## LOC100500179 – Small ribosomal subunit protein uS10 domain-containing protein, Glycine max [C6T0U3]

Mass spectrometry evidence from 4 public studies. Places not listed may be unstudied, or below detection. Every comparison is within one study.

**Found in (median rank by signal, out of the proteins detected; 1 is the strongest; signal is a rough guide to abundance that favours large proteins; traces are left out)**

- radicle  no. 1000 of 3100 (1 study)
- alternative protein food  no. 1600 of 4300 (1 study)
- root  no. 3300 of 5500 (1 study)
- leaf  no. 4300 of 7200 (1 study)